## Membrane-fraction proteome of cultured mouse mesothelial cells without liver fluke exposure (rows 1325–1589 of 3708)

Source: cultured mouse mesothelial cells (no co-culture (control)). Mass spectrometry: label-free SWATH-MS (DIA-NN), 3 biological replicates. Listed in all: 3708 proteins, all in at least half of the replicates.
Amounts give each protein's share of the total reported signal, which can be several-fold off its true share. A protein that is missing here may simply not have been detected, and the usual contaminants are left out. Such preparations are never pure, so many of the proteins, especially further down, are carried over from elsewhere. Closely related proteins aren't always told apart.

* G6pdx — 89 ppm, known location: cytoplasm and cytosol
* Pcyox1l — 89 ppm, known location: secreted
* Hibch — 89 ppm, known location: mitochondrion
* Erap1 — 89 ppm, known location: endoplasmic reticulum
* Gnai1 — 89 ppm, known location: nucleus and cytoplasm
* Nutf2 — 89 ppm, known location: cytoplasm and cytosol
* Tmpo — 89 ppm, known location: nucleus and chromosome
* Bckdhb — 89 ppm, known location: mitochondrion
* Nup214 — 89 ppm, known location: nucleus and nuclear pore complex
* Wdr18 — 88 ppm, known location: nucleus and nucleolus
* Polr1b — 88 ppm, known location: nucleus and nucleolus
* Dnaja1 — 88 ppm, known location: membrane and cytoplasm
* Ralb — 88 ppm, known location: cell membrane and midbody
* Emd — 88 ppm, known location: nucleus
* Gsta4 — 88 ppm, known location: cytoplasm
* Abcd3 — 88 ppm, known location: peroxisome
* Lgals1 — 88 ppm, known location: secreted and extracellular space
* Mthfd2l — 88 ppm, known location: mitochondrion
* Pbxip1 — 88 ppm, known location: cytoplasm and cytoskeleton
* Prpf4 — 88 ppm, known location: nucleus
* Golt1b — 88 ppm, known location: Golgi
* Thoc7 — 88 ppm, known location: cytoplasm and nucleus
* Stx6 — 88 ppm, known location: Golgi and recycling endosome membrane
* Ide — 88 ppm, known location: cytoplasm and cytosol
* Smarcc1 — 88 ppm, known location: nucleus and cytoplasm
* Gpam — 88 ppm, known location: mitochondrion
* Pam16 — 88 ppm, known location: mitochondrion
* Nip7 — 88 ppm, known location: nucleus and nucleolus
* Paics — 88 ppm
* Polr2e — 87 ppm, known location: nucleus and nucleolus
* Fen1 — 87 ppm, known location: nucleus and nucleolus
* Ddx41 — 87 ppm, known location: nucleus and cytoplasm
* Sgpl1 — 87 ppm, known location: endoplasmic reticulum
* Acsf3 — 87 ppm, known location: mitochondrion
* Ddx56 — 87 ppm, known location: nucleus and nucleolus
* Ahcyl2/Ahcyl1 — 87 ppm, known location: cytoplasm and microsome
* Syap1 — 87 ppm, known location: cytoplasm and perinuclear region
* Psmc3 — 87 ppm, known location: cytoplasm and nucleus
* Srp9 — 87 ppm, known location: cytoplasm
* Baiap2 — 87 ppm, known location: cytoplasm and membrane
* Nup188 — 87 ppm, known location: nucleus and nuclear pore complex
* Man1a1 — 87 ppm, known location: Golgi
* Ehd1 — 86 ppm, known location: recycling endosome membrane and early endosome membrane
* Vma12 — 86 ppm, known location: cytoplasmic vesicle and copi-coated vesicle membrane
* Add1 — 86 ppm, known location: cytoplasm and cytoskeleton
* Gatc — 86 ppm, known location: mitochondrion
* Mogs — 86 ppm, known location: endoplasmic reticulum
* Tmtc3 — 86 ppm, known location: membrane and endoplasmic reticulum
* Cbx1 — 86 ppm, known location: nucleus
* Sdf4 — 86 ppm, known location: Golgi
* Ndufs8 — 86 ppm, known location: mitochondrion
* Srm — 86 ppm
* Mycbp — 86 ppm, known location: cytoplasm and nucleus
* Eif3c — 86 ppm, known location: cytoplasm
* Cdk9 — 85 ppm, known location: nucleus and cytoplasm
* Gnao1 — 85 ppm, known location: cell membrane and membrane
* Clybl — 85 ppm, known location: mitochondrion
* Paox — 85 ppm, known location: peroxisome and cytoplasm
* Psmc5 — 85 ppm, known location: cytoplasm and nucleus
* Larp4 — 85 ppm, known location: cytoplasm and stress granule
* Nup62 — 85 ppm, known location: nucleus and nuclear pore complex
* Stk24 — 85 ppm, known location: cytoplasm and nucleus
* Mrps23 — 85 ppm, known location: mitochondrion
* Nsfl1c — 85 ppm, known location: nucleus and Golgi
* Snrpc — 85 ppm, known location: nucleus
* Rhot1 — 85 ppm, known location: mitochondrion
* Rbm17 — 85 ppm, known location: nucleus
* Bola1 — 85 ppm, known location: mitochondrion
* P3h1 — 85 ppm, known location: endoplasmic reticulum and secreted
* Ephb2 — 85 ppm, known location: cell membrane and cell projection
* Agpat1 — 85 ppm, known location: endoplasmic reticulum
* Fxn — 84 ppm, known location: mitochondrion and cytoplasm
* Nipsnap2 — 84 ppm, known location: mitochondrion and cytoplasm
* Mrpl1 — 84 ppm, known location: mitochondrion
* Naa15 — 84 ppm, known location: cytoplasm and nucleus
* Polr2l — 84 ppm, known location: nucleus and nucleolus
* Rab22a — 84 ppm, known location: endosome membrane and cell membrane
* Nop14 — 83 ppm, known location: nucleus and nucleolus
* Ccdc90b — 83 ppm, known location: mitochondrion
* Sar1b — 83 ppm, known location: endoplasmic reticulum and Golgi
* Gsr — 83 ppm, known location: mitochondrion and cytoplasm
* Gart — 83 ppm
* Strap — 83 ppm, known location: cytoplasm and nucleus
* Tial1 — 83 ppm, known location: nucleus and cytoplasm
* Cand1 — 83 ppm, known location: cytoplasm and nucleus
* Safb2 — 83 ppm, known location: cytoplasm and nucleus
* Kpna6 — 83 ppm, known location: cytoplasm
* Smdt1 — 83 ppm, known location: mitochondrion
* Psmb4 — 83 ppm, known location: cytoplasm and nucleus
* Tbl2 — 82 ppm
* Arhgdia — 82 ppm, known location: cytoplasm
* Crnkl1 — 82 ppm, known location: nucleus
* Dmd — 82 ppm, known location: cell membrane and sarcolemma
* Ube2d3 — 82 ppm, known location: cell membrane and endosome membrane
* Ikbip — 82 ppm, known location: endoplasmic reticulum
* Cox7c — 82 ppm, known location: mitochondrion
* Fip1l1 — 82 ppm, known location: nucleus
* Fasn — 82 ppm, known location: cytoplasm and melanosome
* Nedd4 — 82 ppm, known location: cytoplasm and nucleus
* Srsf11 — 81 ppm
* Atpaf1 — 81 ppm, known location: mitochondrion
* Acbd5 — 81 ppm, known location: peroxisome
* Itga5 — 81 ppm, known location: cell membrane and cell junction
* Eif2s2 — 81 ppm, known location: cytoplasm and cytosol
* Scfd1 — 81 ppm, known location: cytoplasm and endoplasmic reticulum
* Pdcd11 — 81 ppm, known location: nucleus and nucleolus
* Tap2 — 81 ppm, known location: endoplasmic reticulum
* Slc44a1 — 81 ppm, known location: cell membrane and mitochondrion
* Ndufa9 — 81 ppm, known location: mitochondrion
* Obscn — 81 ppm, known location: cytoplasm and myofibril
* Nelfb — 81 ppm, known location: nucleus
* Mgst3 — 81 ppm, known location: mitochondrion
* Paf1 — 80 ppm, known location: nucleus
* Vti1b — 80 ppm, known location: early endosome membrane and late endosome membrane
* Ppp1cb — 80 ppm, known location: cytoplasm and nucleus
* Coa7 — 80 ppm, known location: mitochondrion
* Ppa1 — 80 ppm, known location: cytoplasm
* Rab4a — 80 ppm, known location: membrane and cytoplasm
* Ptcd3 — 80 ppm, known location: mitochondrion
* Xxylt1 — 80 ppm, known location: endoplasmic reticulum
* Coasy — 79 ppm, known location: cytoplasm and mitochondrion
* Scpep1 — 79 ppm, known location: secreted
* Ap1g1 — 79 ppm, known location: Golgi and cytoplasmic vesicle
* St3gal1 — 79 ppm, known location: Golgi and secreted
* Snx2 — 79 ppm, known location: early endosome membrane and cell projection
* Mrpl19 — 79 ppm, known location: mitochondrion
* Sec24c — 79 ppm
* Utp3 — 79 ppm, known location: nucleus and nucleolus
* Wdr74 — 79 ppm, known location: nucleus and nucleolus
* Srrm1 — 79 ppm, known location: nucleus
* Psma6 — 78 ppm, known location: cytoplasm and nucleus
* Plin2 — 78 ppm, known location: membrane and lipid droplet
* Dnttip2 — 78 ppm, known location: nucleus and nucleolus
* Ppwd1 — 78 ppm, known location: nucleus
* Pfkl — 78 ppm, known location: cytoplasm
* Prmt1 — 78 ppm, known location: nucleus and nucleoplasm
* Hspbp1 — 78 ppm
* Ptgr1 — 78 ppm, known location: cytoplasm
* Timm10 — 78 ppm, known location: mitochondrion
* Prpf38b — 78 ppm, known location: nucleus
* Atp13a1 — 78 ppm, known location: endoplasmic reticulum
* Lcp1 — 78 ppm, known location: cytoplasm and cytoskeleton
* Rab4b — 78 ppm, known location: cell membrane and early endosome membrane
* Noc3l — 78 ppm, known location: nucleus and nucleolus
* Vamp8 — 77 ppm, known location: lysosome and late endosome membrane
* Stx4 — 77 ppm, known location: cell membrane and cell projection
* Synj2bp — 77 ppm, known location: mitochondrion and cytoplasm
* Uqcrb — 77 ppm, known location: mitochondrion
* Cers6 — 77 ppm, known location: endoplasmic reticulum
* Plxnb2 — 77 ppm, known location: cell membrane
* Dnajc19 — 77 ppm, known location: mitochondrion
* Utp25 — 77 ppm, known location: nucleus and nucleolus
* Ldlr — 77 ppm, known location: cell membrane and membrane
* Mrps21 — 77 ppm, known location: mitochondrion
* Tfip11 — 77 ppm, known location: cytoplasm and nucleus
* Aimp1 — 77 ppm, known location: nucleus and cytoplasm
* Esyt2 — 77 ppm, known location: cell membrane and endoplasmic reticulum
* Me3 — 77 ppm, known location: mitochondrion
* Impdh2 — 76 ppm, known location: cytoplasm and nucleus
* Pin1 — 76 ppm, known location: nucleus and cytoplasm
* Cstf2t — 76 ppm, known location: nucleus
* Atp6v1f — 76 ppm, known location: cytoplasmic vesicle and secretory vesicle
* Aimp2 — 76 ppm, known location: cytoplasm and cytosol
* Glb1 — 76 ppm, known location: lysosome
* Fth1 — 76 ppm, known location: cytoplasm and cytoplasmic vesicle
* Yipf4 — 76 ppm, known location: Golgi
* Gnl2 — 76 ppm, known location: nucleus and nucleolus
* Srp68 — 76 ppm, known location: cytoplasm and nucleus
* Sf3b5 — 76 ppm, known location: nucleus
* Hmgcs2 — 76 ppm, known location: mitochondrion
* Bysl — 76 ppm, known location: cytoplasm and nucleus
* Eif4g2 — 76 ppm
* Nle1 — 75 ppm, known location: nucleus and nucleolus
* Ehmt2 — 75 ppm, known location: nucleus and chromosome
* Palm — 75 ppm, known location: cell membrane and cell projection
* Gfm2 — 75 ppm, known location: mitochondrion
* Wtap — 75 ppm, known location: nucleus and nucleoplasm
* Cad — 75 ppm, known location: cytoplasm and nucleus
* Ndufab1 — 75 ppm, known location: mitochondrion
* Cdv3 — 75 ppm, known location: cytoplasm
* Ghitm — 75 ppm, known location: mitochondrion
* Arl2 — 75 ppm, known location: mitochondrion and cytoplasm
* Dennd11 — 74 ppm
* Lama5 — 74 ppm, known location: secreted and extracellular space
* Ces1d — 74 ppm, known location: endoplasmic reticulum and cytoplasm
* Wdr5 — 74 ppm, known location: nucleus
* Crtap — 74 ppm, known location: secreted and extracellular space
* Erlec1 — 74 ppm, known location: endoplasmic reticulum
* Mrpl14 — 74 ppm, known location: mitochondrion
* Nol11 — 73 ppm, known location: nucleus and nucleolus
* Gpt2 — 73 ppm
* Pwp2 — 73 ppm, known location: nucleus and nucleolus
* Top2a — 73 ppm, known location: cytoplasm and nucleus
* Igf2bp2 — 73 ppm, known location: nucleus and cytoplasm
* Phgdh — 73 ppm
* Nsa2 — 73 ppm, known location: nucleus and nucleolus
* Hsd17b11 — 73 ppm, known location: endoplasmic reticulum and lipid droplet
* Atp6v1g1 — 73 ppm, known location: apical cell membrane
* Tprg1l — 73 ppm, known location: cytoplasmic vesicle and secretory vesicle
* Eif3h — 73 ppm, known location: cytoplasm
* Mrpl48 — 72 ppm, known location: mitochondrion
* Fam3c — 72 ppm, known location: secreted and cytoplasmic vesicle
* Hnrnph2 — 72 ppm, known location: nucleus and nucleoplasm
* Odr4 — 72 ppm, known location: membrane
* Pigs — 72 ppm, known location: endoplasmic reticulum
* Mrpl58 — 72 ppm, known location: mitochondrion
* Uqcrq — 72 ppm, known location: mitochondrion
* Gusb — 72 ppm, known location: lysosome and endoplasmic reticulum
* Chaf1a — 72 ppm, known location: nucleus
* transcript=augustus_masked-scaffold10x_1084_pilon-processed-gene-0.111-mRNA-1 — 72 ppm
* Hcfc1 — 72 ppm, known location: nucleus and cytoplasm
* Slmap — 72 ppm, known location: cell membrane and sarcolemma
* Anxa11 — 71 ppm, known location: cytoplasm and melanosome
* Coq9 — 71 ppm, known location: mitochondrion
* Cant1 — 71 ppm, known location: endoplasmic reticulum and Golgi
* Pde12 — 71 ppm, known location: mitochondrion
* Frk — 71 ppm, known location: cytoplasm and nucleus
* Wdhd1 — 71 ppm, known location: nucleus and nucleoplasm
* Sil1 — 71 ppm, known location: endoplasmic reticulum
* Napg — 71 ppm, known location: membrane and Golgi
* Trip12 — 71 ppm, known location: nucleus and nucleoplasm
* Dnajc10 — 71 ppm, known location: endoplasmic reticulum
* Tp53bp1 — 71 ppm, known location: nucleus and chromosome
* Poldip3 — 71 ppm, known location: nucleus and cytoplasm
* Rhoa — 71 ppm, known location: cell membrane and cytoplasm
* Adam10 — 71 ppm, known location: cell membrane and Golgi
* Xpnpep1 — 70 ppm, known location: cytoplasm and cytosol
* Nadk2 — 70 ppm, known location: mitochondrion
* Rab34 — 70 ppm, known location: cytoplasm and Golgi
* Eif3l — 70 ppm, known location: cytoplasm
* Psmb7 — 70 ppm, known location: cytoplasm and nucleus
* Rprd1b — 70 ppm, known location: nucleus
* Gng5 — 70 ppm, known location: cell membrane
* Mfn2 — 69 ppm, known location: mitochondrion
* Tmem129 — 69 ppm, known location: endoplasmic reticulum
* Snx12 — 69 ppm, known location: membrane
* Cfap20 — 69 ppm, known location: nucleus and cytoplasm
* Septin11 — 69 ppm, known location: cytoplasm and cytoskeleton
* Mad1l1 — 69 ppm, known location: nucleus and chromosome
* Pabpc1l — 69 ppm, known location: cytoplasm
* Brd3/Brd4 — 69 ppm, known location: nucleus and chromosome
* Abcc4 — 69 ppm, known location: basolateral cell membrane and apical cell membrane
* Pycr2 — 69 ppm, known location: cytoplasm and mitochondrion
* Cpsf2 — 68 ppm, known location: nucleus
* Sacm1l — 68 ppm, known location: endoplasmic reticulum and Golgi
* Vcl — 68 ppm, known location: cell membrane and cell junction
* Prmt3 — 68 ppm, known location: cytoplasm and cytosol
* Pck1 — 68 ppm, known location: cytoplasm and cytosol
* Dhx37 — 68 ppm
* Dnm3 — 68 ppm, known location: cytoplasm and cytoskeleton
* Lgals8 — 68 ppm, known location: cytoplasmic vesicle and cytoplasm
* Smim20 — 68 ppm, known location: mitochondrion and secreted
* Fis1 — 68 ppm, known location: mitochondrion and peroxisome
* Cmpk1 — 68 ppm, known location: nucleus and cytoplasm
* Aars2 — 68 ppm, known location: mitochondrion
* Prpf38a — 67 ppm, known location: nucleus
* Slc35a4 — 67 ppm
* Nherf1 — 67 ppm, known location: cytoplasm and apical cell membrane
* Pgam1 — 67 ppm
* Cmss1 — 67 ppm
* Nudt9 — 67 ppm, known location: mitochondrion
* Eif3i — 67 ppm, known location: cytoplasm
* Ube2v2 — 67 ppm
* Acp1 — 67 ppm, known location: cytoplasm
* Psat1 — 67 ppm